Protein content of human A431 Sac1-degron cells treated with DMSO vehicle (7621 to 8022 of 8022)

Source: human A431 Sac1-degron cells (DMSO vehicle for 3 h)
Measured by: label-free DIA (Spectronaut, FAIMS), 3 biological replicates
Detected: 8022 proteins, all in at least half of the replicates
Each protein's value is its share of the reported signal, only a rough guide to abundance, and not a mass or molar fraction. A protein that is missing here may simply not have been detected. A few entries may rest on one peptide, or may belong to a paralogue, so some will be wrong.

MSL complex subunit 3 (MSL3): 1.4 ppm; Sorbin and SH3 domain-containing protein 1 (SORBS1): 1.4 ppm; Ski-like protein (SKIL): 1.4 ppm; Dermatan-sulfate epimerase (DSE): 1.4 ppm; Transcription factor 7-like 2 (TCF7L2): 1.4 ppm; POC1 centriolar protein homolog A (POC1A): 1.4 ppm; Early estrogen-induced gene 1 protein (EEIG1): 1.4 ppm; Kinesin-like protein KIF13A (KIF13A): 1.4 ppm; Solute carrier family 4 member 11 (SLC4A11): 1.4 ppm; Spindlin-2B (SPIN2B): 1.4 ppm; Sedoheptulokinase (SHPK): 1.4 ppm; WD repeat-containing protein 20 (WDR20): 1.4 ppm; Zinc finger FYVE domain-containing protein 1 (ZFYVE1): 1.4 ppm; Protein phosphatase 1 regulatory subunit 14C (PPP1R14C): 1.4 ppm; FIGNL1-interacting regulator of recombination and mitosis (FIRRM): 1.4 ppm; PAN2-PAN3 deadenylation complex subunit PAN3 (PAN3): 1.4 ppm; tRNA:m(4)X modification enzyme TRM13 homolog (TRMT13): 1.4 ppm; Sorting nexin-13 (SNX13): 1.4 ppm; HEAT repeat-containing protein 6 (HEATR6): 1.4 ppm; RWD domain-containing protein 2B (RWDD2B): 1.4 ppm; MTRF1L release factor glutamine methyltransferase (HEMK1): 1.4 ppm; 5'-AMP-activated protein kinase subunit gamma-2 (PRKAG2): 1.4 ppm; StAR-related lipid transfer protein 13 (STARD13): 1.4 ppm; POC1 centriolar protein homolog B (POC1B): 1.4 ppm; Tyrosine-protein kinase RYK (RYK): 1.4 ppm; Phosphatidylinositol 4-kinase beta (PI4KB): 1.4 ppm; Baculoviral IAP repeat-containing protein 2 (BIRC2): 1.4 ppm; Protein arginine N-methyltransferase 9 (PRMT9): 1.4 ppm; Protein phosphatase PTC7 homolog (PPTC7): 1.4 ppm.
Nuclear factor interleukin-3-regulated protein (NFIL3): 1.4 ppm; Mineralization regulator ANKH (ANKH): 1.4 ppm; Bone morphogenetic protein receptor type-2 (BMPR2): 1.4 ppm; Charged multivesicular body protein 7 (CHMP7): 1.4 ppm; Protein FAM193B (FAM193B): 1.4 ppm; Interferon regulatory factor 5 (IRF5): 1.4 ppm; Centrosomal protein of 128 kDa (CEP128): 1.3 ppm; Selenocysteine insertion sequence-binding protein 2 (SECISBP2): 1.3 ppm; TBC1 domain family member 20 (TBC1D20): 1.3 ppm; ATP-binding cassette sub-family C member 3 (ABCC3): 1.3 ppm; Fasciculation and elongation protein zeta-2 (FEZ2): 1.3 ppm; Zinc finger protein 62 homolog (ZFP62): 1.3 ppm; tRNA pseudouridine(38/39) synthase (PUS3): 1.3 ppm; PR domain zinc finger protein 15 (PRDM15): 1.3 ppm; SPOC domain-containing protein 1 (SPOCD1): 1.3 ppm; Deoxyribose-phosphate aldolase (DERA): 1.3 ppm; CCR4-NOT transcription complex subunit 8 (CNOT8): 1.3 ppm; 2-(3-amino-3-carboxypropyl)histidine synthase subunit 1 (DPH1): 1.3 ppm; Transmembrane protein 50B (TMEM50B): 1.3 ppm; Homeobox protein Hox-A9 (HOXA9): 1.3 ppm; Spatacsin (SPG11): 1.3 ppm; Polyphosphoinositide phosphatase (FIG4): 1.3 ppm; Transcription initiation factor TFIID subunit 11 (TAF11): 1.3 ppm; Metallothionein-1X (MT1X): 1.3 ppm; Ubiquitin-like modifier-activating enzyme 7 (UBA7): 1.3 ppm; Solute carrier family 35 member F5 (SLC35F5): 1.3 ppm; Lipoyl amidotransferase LIPT1, mitochondrial (LIPT1): 1.3 ppm; Mitochondrial import receptor subunit TOM20 homolog (TOMM20): 1.3 ppm; Krueppel-like factor 5 (KLF5): 1.3 ppm.
Piezo-type mechanosensitive ion channel component 1 (PIEZO1): 1.3 ppm; Coiled-coil domain-containing protein 186 (CCDC186): 1.3 ppm; Protein kintoun (DNAAF2): 1.3 ppm; BICD family-like cargo adapter 2 (BICDL2): 1.3 ppm; Calpain-15 (CAPN15): 1.3 ppm; Serine/threonine-protein kinase MRCK alpha (CDC42BPA): 1.3 ppm; F-box/WD repeat-containing protein 4 (FBXW4): 1.3 ppm; GAS2-like protein 1 (GAS2L1): 1.3 ppm; Polycomb protein SCMH1 (SCMH1): 1.3 ppm; Polyamine deacetylase HDAC10 (HDAC10): 1.3 ppm; Translation initiation factor IF-3, mitochondrial (MTIF3): 1.3 ppm; NEDD4 family-interacting protein 1 (NDFIP1): 1.3 ppm; Protein O-mannosyl-transferase 2 (POMT2): 1.3 ppm; Tafazzin (TAFAZZIN): 1.3 ppm; Protein S100-A7 (S100A7): 1.3 ppm; Adenosine 3'-phospho 5'-phosphosulfate transporter 2 (SLC35B3): 1.3 ppm; Sentrin-specific protease 2 (SENP2): 1.3 ppm; Transmembrane protein 18 (TMEM18): 1.3 ppm; Shugoshin 2 (SGO2): 1.3 ppm; Ferry endosomal RAB5 effector complex subunit 3 (FERRY3): 1.3 ppm; TGF-beta-activated kinase 1 and MAP3K7-binding protein 3 (TAB3): 1.2 ppm; Bone morphogenetic protein 1 (BMP1): 1.2 ppm; Zinc finger protein 597 (ZNF597): 1.2 ppm; Protein-tyrosine sulfotransferase 1 (TPST1): 1.2 ppm; Coagulation factor XIII A chain (F13A1): 1.2 ppm; Carbonyl reductase [NADPH] 3 (CBR3): 1.2 ppm; ADAMTS-like protein 4 (ADAMTSL4): 1.2 ppm; EP300-interacting inhibitor of differentiation 1 (EID1): 1.2 ppm; Zinc transporter ZIP6 (SLC39A6): 1.2 ppm.
Phosphatidylinositol N-acetylglucosaminyltransferase subunit Q (PIGQ): 1.2 ppm; Mitochondrial translation release factor in rescue (MTRFR): 1.2 ppm; Voltage-gated chloride channel TMC4 (TMC4): 1.2 ppm; Snurportin-1 (SNUPN): 1.2 ppm; Spermatogenesis-associated protein 2 (SPATA2): 1.2 ppm; Protein PIGBOS1 (PIGBOS1): 1.2 ppm; Zinc finger protein PLAGL2 (PLAGL2): 1.2 ppm; Equilibrative nucleoside transporter 3 (SLC29A3): 1.2 ppm; Mucin-20 (MUC20): 1.2 ppm; WD repeat-containing protein 35 (WDR35): 1.2 ppm; DENN domain-containing protein 3 (DENND3): 1.2 ppm; Ankyrin repeat and SOCS box protein 3 (ASB3): 1.2 ppm; Zinc finger protein Helios (IKZF2): 1.2 ppm; Carboxy-terminal domain RNA polymerase II polypeptide A small phosphatase 2 (CTDSP2): 1.2 ppm; Zinc finger protein 664 (ZNF664): 1.2 ppm; E3 ubiquitin-protein ligase TRIM8 (TRIM8): 1.2 ppm; Ubiquitin thioesterase OTUB2 (OTUB2): 1.2 ppm; Proline-rich protein 7 (PRR7): 1.2 ppm; DNA repair and recombination protein RAD54B (RAD54B): 1.2 ppm; Pancreatic progenitor cell differentiation and proliferation factor (PPDPF): 1.2 ppm; Zinc finger protein 141 (ZNF141): 1.2 ppm; WASP homolog-associated protein with actin, membranes and microtubules (WHAMM): 1.2 ppm; Meckelin (TMEM67): 1.2 ppm; Copper-transporting ATPase 2 (ATP7B): 1.2 ppm; C-type lectin domain family 6 member A (CLEC6A): 1.2 ppm; Tudor and KH domain-containing protein (TDRKH): 1.2 ppm; Centromere protein O (CENPO): 1.2 ppm; GPI ethanolamine phosphate transferase 2, catalytic subunit (PIGG): 1.2 ppm; Little elongation complex subunit 2 (ICE2): 1.2 ppm.
Alpha-tubulin N-acetyltransferase 1 (ATAT1): 1.2 ppm; BCL-6 corepressor-like protein 1 (BCORL1): 1.2 ppm; Nucleotide triphosphate diphosphatase NUDT15 (NUDT15): 1.2 ppm; G patch domain-containing protein 2-like (GPATCH2L): 1.2 ppm; Phosphatase and actin regulator 2 (PHACTR2): 1.2 ppm; IQ motif and SEC7 domain-containing protein 2 (IQSEC2): 1.2 ppm; Intraflagellar transport protein 43 homolog (IFT43): 1.1 ppm; 8-oxo-dGDP phosphatase NUDT18 (NUDT18): 1.1 ppm; Protein S100-A9 (S100A9): 1.1 ppm; Plexin-A3 (PLXNA3): 1.1 ppm; Thioredoxin-related transmembrane protein 4 (TMX4): 1.1 ppm; Phosphatidylcholine:ceramide cholinephosphotransferase 1 (SGMS1): 1.1 ppm; Chromodomain-helicase-DNA-binding protein 9 (CHD9): 1.1 ppm; Solute carrier family 12 member 8 (SLC12A8): 1.1 ppm; Lysine-specific demethylase 4C (KDM4C): 1.1 ppm; Protein Tob2 (TOB2): 1.1 ppm; TBC1 domain family member 17 (TBC1D17): 1.1 ppm; Transmembrane protein 94 (TMEM94): 1.1 ppm; 3-galactosyl-N-acetylglucosaminide 4-alpha-L-fucosyltransferase FUT3 (FUT3/FUT6/FUT5): 1.1 ppm; Cystathionine beta-synthase (CBS): 1.1 ppm; Pseudouridine-5'-phosphatase (PUDP): 1.1 ppm; AP-5 complex subunit beta-1 (AP5B1): 1.1 ppm; Ras-associated and pleckstrin homology domains-containing protein 1 (RAPH1): 1.1 ppm; Sorting nexin-16 (SNX16): 1.1 ppm; Zinc finger and BTB domain-containing protein 17 (ZBTB17): 1.1 ppm; F-box DNA helicase 1 (FBH1): 1.1 ppm; E3 ubiquitin-protein ligase SMURF2 (SMURF2): 1.1 ppm; RBBP8 N-terminal-like protein (RBBP8NL): 1.1 ppm; L-fucose kinase (FCSK): 1.1 ppm.
Monoacylglycerol lipase ABHD2 (ABHD2): 1.1 ppm; Apoptotic protease-activating factor 1 (APAF1): 1.1 ppm; DENN domain-containing protein 2D (DENND2D): 1.1 ppm; Radiation-inducible immediate-early gene IEX-1 (IER3): 1.1 ppm; KATNB1-like protein 1 (KATNBL1): 1.1 ppm; Folliculin (FLCN): 1.1 ppm; Cytochrome P450 2S1 (CYP2S1): 1.1 ppm; Sugar transporter SWEET1 (SLC50A1): 1.1 ppm; Zinc finger protein 362 (ZNF362): 1.1 ppm; Vitamin D3 receptor (VDR): 1.1 ppm; Coiled-coil domain-containing protein 91 (CCDC91): 1.1 ppm; Insulin-like growth factor 2 (IGF2): 1.1 ppm; Carbohydrate sulfotransferase 7 (CHST7): 1.1 ppm; Ankyrin repeat domain-containing protein SOWAHB (SOWAHB): 1.1 ppm; Leucine-rich repeat and fibronectin type-III domain-containing protein 4 (LRFN4): 1.1 ppm; Pro-neuregulin-1, membrane-bound isoform (NRG1): 1.1 ppm; Leishmanolysin-like peptidase (LMLN): 1.1 ppm; G kinase-anchoring protein 1 (GKAP1): 1.1 ppm; RE1-silencing transcription factor (REST): 1.1 ppm; Elongator complex protein 4 (ELP4): 1.1 ppm; Tyrosyl-DNA phosphodiesterase 1 (TDP1): 1.1 ppm; Palmitoyltransferase ZDHHC18 (ZDHHC18): 1.1 ppm; Mitochondrial nucleoid-associated protein 1 (MTNAP1): 1.1 ppm; Intermembrane lipid transfer protein VPS13D (VPS13D): 1 ppm; Uncharacterized protein C11orf52 (C11orf52): 1 ppm; Zinc finger protein with KRAB and SCAN domains 1 (ZKSCAN1): 1 ppm; N(4)-(beta-N-acetylglucosaminyl)-L-asparaginase (AGA): 1 ppm; Coiled-coil domain-containing protein 82 (CCDC82): 1 ppm; Probable splicing factor YJU2B (YJU2B): 1 ppm.
Nephrocystin-4 (NPHP4): 1 ppm; Bifunctional 3'-phosphoadenosine 5'-phosphosulfate synthase 2 (PAPSS2): 1 ppm; KICSTOR complex protein ITFG2 (ITFG2): 1 ppm; Synaptojanin-1 (SYNJ1): 1 ppm; TNF receptor-associated factor 5 (TRAF5): 1 ppm; NAD-dependent protein deacetylase sirtuin-7 (SIRT7): 1 ppm; Eukaryotic translation initiation factor 1b (EIF1B): 1 ppm; DNA mismatch repair protein Mlh3 (MLH3): 1 ppm; DDB1- and CUL4-associated factor 12 (DCAF12): 1 ppm; RING finger and CHY zinc finger domain-containing protein 1 (RCHY1): 1 ppm; 2-oxoglutarate and iron-dependent oxygenase domain-containing protein 2 (OGFOD2): 1 ppm; GATOR1 complex protein DEPDC5 (DEPDC5): 0.99 ppm; E3 ubiquitin-protein ligase MARCHF7 (MARCHF7): 0.99 ppm; Myoneurin (MYNN): 0.99 ppm; Bridge-like lipid transfer protein family member 2 (BLTP2): 0.98 ppm; KICSTOR complex protein kaptin (KPTN): 0.98 ppm; Peroxisomal N(1)-acetyl-spermine/spermidine oxidase (PAOX): 0.98 ppm; Swi5-dependent recombination DNA repair protein 1 homolog (SFR1): 0.98 ppm; SMC5-SMC6 complex localization factor protein 1 (SLF1): 0.97 ppm; Hereditary hemochromatosis protein (HFE): 0.97 ppm; Interferon-related developmental regulator 2 (IFRD2): 0.96 ppm; Ligand-dependent nuclear receptor corepressor-like protein (LCORL): 0.96 ppm; Zinc finger and BTB domain-containing protein 18 (ZBTB18): 0.96 ppm; Netrin-4 (NTN4): 0.96 ppm; Protein Shroom2 (SHROOM2): 0.96 ppm; Katanin-interacting protein (KATNIP): 0.96 ppm; Beta-arrestin-2 (ARRB2): 0.95 ppm; Fibroblast growth factor receptor substrate 2 (FRS2): 0.95 ppm; Mitogen-activated protein kinase kinase kinase 11 (MAP3K11): 0.95 ppm.
Protein argonaute-3 (AGO3): 0.94 ppm; Intraflagellar transport protein 70A (IFT70A/IFT70B): 0.93 ppm; Coiled-coil domain-containing protein 171 (CCDC171): 0.93 ppm; Pecanex-like protein 1 (PCNX1): 0.93 ppm; Mitochondrial glutathione transporter SLC25A39 (SLC25A39): 0.93 ppm; Receptor-type tyrosine-protein phosphatase eta (PTPRJ): 0.92 ppm; N-alpha-acetyltransferase 60 (NAA60): 0.91 ppm; Frizzled-2 (FZD2): 0.91 ppm; Homeobox-containing protein 1 (HMBOX1): 0.91 ppm; Spermidine/spermine N(1)-acetyltransferase-like protein 1 (SATL1): 0.91 ppm; Axin-1 (AXIN1): 0.91 ppm; Forkhead box protein F2 (FOXF2): 0.9 ppm; Sex comb on midleg-like protein 1 (SCML1): 0.89 ppm; Dipeptidyl peptidase 8 (DPP8): 0.89 ppm; Histone-lysine N-methyltransferase SETDB2 (SETDB2): 0.88 ppm; Transmembrane protein 87B (TMEM87B): 0.87 ppm; Calcium-responsive transactivator (SS18L1): 0.86 ppm; Interleukin-1 alpha (IL1A): 0.86 ppm; Neuromedin-B (NMB): 0.86 ppm; Schlafen family member 5 (SLFN5): 0.86 ppm; Metal regulatory transcription factor 1 (MTF1): 0.86 ppm; Peroxisomal membrane protein 11A (PEX11A): 0.85 ppm; SH2B adapter protein 1 (SH2B1): 0.85 ppm; Zinc finger and BTB domain-containing protein 4 (ZBTB4): 0.85 ppm; Zinc finger and SCAN domain-containing protein 26 (ZSCAN26): 0.85 ppm; Kelch-like protein 8 (KLHL8): 0.85 ppm; Palmitoyltransferase ZDHHC3 (ZDHHC3): 0.84 ppm; Filaggrin-2 (FLG2): 0.84 ppm; Copine-7 (CPNE7): 0.84 ppm.
Chromobox protein homolog 6 (CBX6): 0.84 ppm; BTB/POZ domain-containing adapter for CUL3-mediated RhoA degradation protein 2 (TNFAIP1): 0.84 ppm; Poly(rC)-binding protein 4 (PCBP4): 0.84 ppm; Ubinuclein-2 (UBN2): 0.83 ppm; Tyrosine-protein phosphatase non-receptor type substrate 1 (SIRPA): 0.83 ppm; E3 ubiquitin-protein ligase CBL-B (CBLB): 0.83 ppm; Ankyrin repeat domain-containing protein 16 (ANKRD16): 0.83 ppm; Protein DOP1A (DOP1A): 0.83 ppm; Adenylate cyclase type 6 (ADCY6): 0.83 ppm; ETS domain-containing protein Elk-4 (ELK4): 0.83 ppm; Folliculin-interacting protein 1 (FNIP1): 0.83 ppm; Pleckstrin homology domain-containing family M member 2 (PLEKHM2): 0.82 ppm; Gap junction beta-2 protein (GJB2): 0.82 ppm; UPF0235 protein C15orf40 (C15orf40): 0.81 ppm; DNA dC->dU-editing enzyme APOBEC-3G (APOBEC3G): 0.81 ppm; Tubulin beta-3 chain (TUBB3): 0.81 ppm; B-cell CLL/lymphoma 9 protein (BCL9): 0.81 ppm; Signal transducing adapter molecule 2 (STAM2): 0.81 ppm; Intraflagellar transport protein 52 homolog (IFT52): 0.81 ppm; Forkhead box protein O3 (FOXO3): 0.8 ppm; Translocating chain-associated membrane protein 2 (TRAM2): 0.8 ppm; Ectonucleoside triphosphate diphosphohydrolase 7 (ENTPD7): 0.8 ppm; Cyclin-L2 (CCNL2): 0.8 ppm; DDB1- and CUL4-associated factor 16 (DCAF16): 0.8 ppm; Serine racemase (SRR): 0.79 ppm; Retrotransposon Gag-like protein 6 (RTL6): 0.79 ppm; Proline and serine-rich protein 3 (PROSER3): 0.79 ppm; Proton-transporting V-type ATPase complex assembly regulator TMEM9 (TMEM9): 0.79 ppm; Beta-1,4 N-acetylgalactosaminyltransferase 1 (B4GALNT1): 0.78 ppm.
STE20/SPS1-related proline-alanine-rich protein kinase (STK39): 0.78 ppm; E3 ubiquitin-protein ligase RNF130 (RNF130): 0.78 ppm; Ephrin type-B receptor 3 (EPHB3): 0.77 ppm; Insulin receptor substrate 2 (IRS2): 0.77 ppm; tRNA 2'-phosphotransferase 1 (TRPT1): 0.75 ppm; Claudin-4 (CLDN4/CLDN3/CLDN9/…): 0.75 ppm; Tudor domain-containing protein 7 (TDRD7): 0.74 ppm; Oxidized purine nucleoside triphosphate hydrolase (NUDT1): 0.73 ppm; Cell adhesion molecule DSCAML1 (DSCAML1): 0.73 ppm; AP-4 complex accessory subunit Tepsin (TEPSIN): 0.73 ppm; Zinc finger protein 280D (ZNF280D): 0.72 ppm; Tripartite motif-containing protein 3 (TRIM3): 0.72 ppm; Gamma-tubulin complex component 5 (TUBGCP5): 0.72 ppm; Receptor-type tyrosine-protein phosphatase epsilon (PTPRE): 0.71 ppm; GATOR1 complex protein NPRL2 (NPRL2): 0.71 ppm; Interleukin-4 receptor subunit alpha (IL4R): 0.71 ppm; Chromodomain-helicase-DNA-binding protein 6 (CHD6): 0.7 ppm; E3 ubiquitin-protein ligase Arkadia (RNF111): 0.7 ppm; SET-binding protein (SETBP1): 0.69 ppm; Nucleus accumbens-associated protein 2 (NACC2): 0.68 ppm; Prostatic acid phosphatase (ACP3): 0.68 ppm; E3 ubiquitin-protein transferase RMND5B (RMND5B): 0.68 ppm; Sushi domain-containing protein 6 (SUSD6): 0.67 ppm; Sulfotransferase 2B1 (SULT2B1): 0.67 ppm; GPI inositol-deacylase (PGAP1): 0.66 ppm; BTB/POZ domain-containing protein 9 (BTBD9): 0.66 ppm; Peroxisome proliferator-activated receptor delta (PPARD): 0.66 ppm; Calcium release-activated calcium channel protein 1 (ORAI1): 0.66 ppm; TSC22 domain family protein 1 (TSC22D1): 0.65 ppm.
Rab-3A-interacting protein (RAB3IP): 0.65 ppm; Serine/threonine-protein kinase Nek1 (NEK1): 0.65 ppm; ATP-binding cassette sub-family A member 2 (ABCA2): 0.65 ppm; Secretion-regulating guanine nucleotide exchange factor (SERGEF): 0.65 ppm; Synaptic plasticity regulator PANTS (C22orf39): 0.64 ppm; Tetraspanin-9 (TSPAN9): 0.64 ppm; UV-stimulated scaffold protein A (UVSSA): 0.64 ppm; Sphingosine kinase 1 (SPHK1): 0.64 ppm; Rab-interacting lysosomal protein (RILP): 0.64 ppm; Hamartin (TSC1): 0.63 ppm; AMP deaminase 3 (AMPD3): 0.63 ppm; Neuferricin (CYB5D2): 0.63 ppm; Myotubularin-related protein 9 (MTMR9): 0.63 ppm; Volume-regulated anion channel subunit LRRC8B (LRRC8B): 0.62 ppm; CMP-N-acetylneuraminate-beta-galactosamide-alpha-2,3-sialyltransferase 4 (ST3GAL4): 0.62 ppm; tRNA pseudouridine synthase Pus10 (PUS10): 0.62 ppm; Bifunctional peptidase and (3S)-lysyl hydroxylase JMJD7 (JMJD7): 0.61 ppm; Decapping and exoribonuclease protein (DXO): 0.61 ppm; Transcription factor EB (TFEB): 0.61 ppm; tRNA (cytosine(38)-C(5))-methyltransferase (TRDMT1): 0.61 ppm; Treslin (TICRR): 0.61 ppm; Transcription initiation factor TFIID subunit 4B (TAF4B): 0.6 ppm; Calcium homeostasis modulator protein 2 (CALHM2): 0.6 ppm; EVI5-like protein (EVI5L): 0.6 ppm; Histone deacetylase 8 (HDAC8): 0.6 ppm; Ubiquitin-like modifier-activating enzyme ATG7 (ATG7): 0.59 ppm; SREBP regulating gene protein (SPRING1): 0.59 ppm; E3 ubiquitin-protein ligase TRIM13 (TRIM13): 0.58 ppm; Solute carrier family 35 member F6 (SLC35F6): 0.57 ppm.
CDK5 and ABL1 enzyme substrate 1 (CABLES1): 0.57 ppm; Cap-specific mRNA (nucleoside-2'-O-)-methyltransferase 2 (CMTR2): 0.56 ppm; Cryptochrome-1 (CRY1): 0.56 ppm; GTP-binding protein Rit1 (RIT1): 0.56 ppm; Endoplasmic reticulum aminopeptidase 2 (ERAP2): 0.56 ppm; Thymidine kinase 2, mitochondrial (TK2): 0.56 ppm; Pleckstrin homology domain-containing family M member 1 (PLEKHM1): 0.55 ppm; BTB/POZ domain-containing protein KCTD7 (KCTD7): 0.55 ppm; DnaJ homolog subfamily A member 4 (DNAJA4): 0.54 ppm; Zinc finger protein 184 (ZNF184): 0.54 ppm; RB-associated KRAB zinc finger protein (RBAK): 0.53 ppm; Period circadian protein homolog 1 (PER1): 0.53 ppm; Protein phosphatase 1 regulatory subunit 12B (PPP1R12B): 0.52 ppm; Transcription cofactor vestigial-like protein 4 (VGLL4): 0.51 ppm; Transforming growth factor beta-1-induced transcript 1 protein (TGFB1I1): 0.51 ppm; Serine/threonine-protein kinase RIO2 (RIOK2): 0.51 ppm; Zinc finger protein 398 (ZNF398): 0.5 ppm; NEDD8-conjugating enzyme UBE2F (UBE2F): 0.5 ppm; Transmembrane channel-like protein 6 (TMC6): 0.5 ppm; Histidine protein methyltransferase 1 homolog (METTL18): 0.5 ppm; Protein kinase C eta type (PRKCH): 0.49 ppm; Serine/threonine-protein kinase 17A (STK17A): 0.49 ppm; Tetratricopeptide repeat protein 8 (TTC8): 0.48 ppm; Cholinephosphotransferase 1 (CHPT1): 0.47 ppm; Single-stranded DNA-binding protein 4 (SSBP4): 0.47 ppm; Ester hydrolase C11orf54 (C11orf54): 0.47 ppm; Glutamine-dependent NAD(+) synthetase (NADSYN1): 0.47 ppm; Protein FMC1 homolog (FMC1): 0.46 ppm; Stomatin (STOM): 0.45 ppm.
Methylcytosine dioxygenase TET2 (TET2): 0.45 ppm; Solute carrier family 12 member 7 (SLC12A7): 0.45 ppm; Transcription factor IIIA (GTF3A): 0.45 ppm; Serpin B9 (SERPINB9): 0.45 ppm; Transient receptor potential cation channel subfamily M member 7 (TRPM7): 0.45 ppm; Alpha-L-iduronidase (IDUA): 0.45 ppm; WD repeat and FYVE domain-containing protein 3 (WDFY3): 0.45 ppm; E3 ubiquitin-protein ligase RNFT1 (RNFT1): 0.44 ppm; Dual specificity protein phosphatase 3 (DUSP3): 0.41 ppm; Beta-1,3-N-acetylglucosaminyltransferase lunatic fringe (LFNG): 0.4 ppm; UPF0547 protein C16orf87 (C16orf87): 0.4 ppm; FGGY carbohydrate kinase domain-containing protein (FGGY): 0.4 ppm; Zinc finger protein 674 (ZNF674): 0.4 ppm; UPF0561 protein C2orf68 (C2orf68): 0.39 ppm; Gypsy retrotransposon integrase-like protein 1 (GIN1): 0.39 ppm; F-box/LRR-repeat protein 4 (FBXL4): 0.39 ppm; G patch domain-containing protein 3 (GPATCH3): 0.38 ppm; Wee1-like protein kinase (WEE1): 0.38 ppm; LysM and putative peptidoglycan-binding domain-containing protein 3 (LYSMD3): 0.38 ppm; Telomerase protein component 1 (TEP1): 0.38 ppm; PABIR family member 2 (PABIR2): 0.38 ppm; Poly [ADP-ribose] polymerase tankyrase-2 (TNKS2): 0.36 ppm; Ubiquitin carboxyl-terminal hydrolase 4 (USP4): 0.35 ppm; Zinc finger protein 200 (ZNF200): 0.34 ppm; Palmitoyltransferase ZDHHC17 (ZDHHC17): 0.34 ppm; Alpha-mannosidase 2C1 (MAN2C1): 0.34 ppm; Guanine nucleotide exchange protein SMCR8 (SMCR8): 0.33 ppm; RING finger protein 39 (RNF39): 0.33 ppm; La-related protein 1B (LARP1B): 0.33 ppm.
von Willebrand factor D and EGF domain-containing protein (VWDE): 0.33 ppm; Transmembrane protein 231 (TMEM231): 0.3 ppm; Serine/threonine-protein kinase SIK3 (SIK3): 0.29 ppm; F-box/LRR-repeat protein 3 (FBXL3): 0.28 ppm; Protein FAM210B, mitochondrial (FAM210B): 0.28 ppm; Glutathione S-transferase C-terminal domain-containing protein (GSTCD): 0.28 ppm; Zinc finger transcription factor Trps1 (TRPS1): 0.28 ppm; Tyrosine-protein kinase Fer (FER): 0.27 ppm; Hornerin (HRNR): 0.26 ppm; SUN domain-containing ossification factor (SUCO): 0.26 ppm; Kelch-like protein 26 (KLHL26): 0.26 ppm; Zinc finger protein 124 (ZNF124): 0.23 ppm; DnaJ homolog subfamily C member 12 (DNAJC12): 0.22 ppm; Transmembrane and coiled-coil domain-containing protein 4 (TMCO4): 0.21 ppm; Intraflagellar transport protein 81 homolog (IFT81): 0.2 ppm; Phosphatidylinositol-3,5-bisphosphate 3-phosphatase MTMR14 (MTMR14): 0.2 ppm; Microphthalmia-associated transcription factor (MITF): 0.2 ppm; RING finger protein 11 (RNF11): 0.2 ppm; Protein PHTF2 (PHTF2): 0.19 ppm; Zinc finger and BTB domain-containing protein 3 (ZBTB3): 0.19 ppm; Ral GTPase-activating protein subunit alpha-1 (RALGAPA1): 0.19 ppm; Aldo-keto reductase family 1 member C2 (AKR1C2): 0.18 ppm; Serine/threonine-protein kinase D3 (PRKD3): 0.13 ppm; Armadillo repeat-containing protein 7 (ARMC7): 0.12 ppm; ER lumen protein-retaining receptor 2 (KDELR2): 0.12 ppm.